Zea mays LOC100284092 Actin

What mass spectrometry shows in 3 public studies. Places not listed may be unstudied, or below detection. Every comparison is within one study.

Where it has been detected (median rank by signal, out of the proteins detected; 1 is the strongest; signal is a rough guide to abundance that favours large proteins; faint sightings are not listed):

- root | rank 79 of 1000 (3 studies, 64 to 180)
- leaf | rank 310 of 1200 (1 study)

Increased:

- PEG osmotic stress vs control in tolerant line [leaves of popcorn maize seedlings of the osmotic-tolerant inbred line 1824-2]: 1.5-fold (n=3)